Title: Rattus norvegicus Pin4 – Peptidyl-prolyl cis-trans isomerase

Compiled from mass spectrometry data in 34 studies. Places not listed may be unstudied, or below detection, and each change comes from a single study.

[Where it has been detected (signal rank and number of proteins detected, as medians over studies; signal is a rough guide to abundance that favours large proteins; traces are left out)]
- cultured neuronal cells — rank 1300 of 6300 (1 study)
- INS-1E cells — rank 1800 of 10000 (1 study)
- heart primordium — rank 1800 of 7200 (1 study)
- primitive heart tube — rank 2100 of 7100 (1 study)
- liver — rank 1700 of 4300 (4 studies, 1200 to 1900)
- INS-1 cells — rank 2000 of 5000 (1 study)
- thymus — rank 1800 of 3800 (1 study)
- cardiomyocytes — rank 2100 of 4700 (2 studies, 1700 to 2500)
- oligodendrocyte precursor cells — rank 1800 of 3400 (1 study)
- ovary — rank 1600 of 2400 (1 study)
- kidney — rank 2900 of 7600 (2 studies, 2500 to 3300)
- NR8383 cells — rank 2600 of 6000 (1 study)
- frontal cortex — rank 2400 of 4800 (1 study)
- PC12 cells — rank 2100 of 3700 (2 studies, 2000 to 2200)
- neurointermediate lobe of pituitary — rank 3200 of 7000 (1 study)
- astrocytes — rank 2400 of 3700 (1 study)
- heart — rank 3000 of 5500 (4 studies, 2300 to 4500)
- submandibular gland — rank 2700 of 4700 (1 study)
- bone marrow mesenchymal stromal cells — rank 3400 of 7300 (1 study)
- heart left ventricle — rank 2500 of 3900 (1 study)
- R28 cells — rank 2800 of 4200 (1 study)
- testis — rank 3500 of 5600 (1 study)
- hippocampus — rank 5000 of 8500 (2 studies, 4500 to 5500)

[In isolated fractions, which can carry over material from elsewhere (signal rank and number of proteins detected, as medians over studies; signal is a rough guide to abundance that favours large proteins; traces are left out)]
- INS-1E cells, cytoplasm — rank 730 of 6800 (1 study)
- cultured neuronal cells, culture medium — rank 700 of 2900 (1 study)

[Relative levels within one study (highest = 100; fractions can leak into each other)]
- fractions of INS-1E cells: cytoplasm 100, whole 21, membranes 2, nucleus 1

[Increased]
- pork protein diet vs casein diet — liver of male Sprague-Dawley rats — 1.8x (n=10)

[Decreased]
- angiotumoroid (tumor cells plus microvascular fragments) vs tumor cell spheroid — angiotumoroids of primary rat breast tumor cells co-cultured with adipose-derived microvascular fragments in low-attachment culture vs spheroids of primary rat breast tumor cells grown in low-attachment culture — 1.9x (n=4)
- thapsigargin 200 nM (16 h) vs untreated — rat INS-1E insulinoma cells — 1.6x (n=2)
- thapsigargin 200 nM (24 h) vs untreated — rat INS-1E insulinoma cells — 1.4x (n=2)
- 3D spheroid culture vs 2D monolayer culture — primary cells from DMBA-induced mammary tumours of female Wistar rats, expanded in culture — 1.9x (n=5)

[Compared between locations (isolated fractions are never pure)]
- cytoplasm vs total lysate — Rattus norvegicus INS-1E cells — 3.2x higher (n=3)
- membrane fraction vs total lysate — Rattus norvegicus INS-1E cells — 11x lower (n=3)
- nucleus vs total lysate — Rattus norvegicus INS-1E cells — 78x lower (n=3)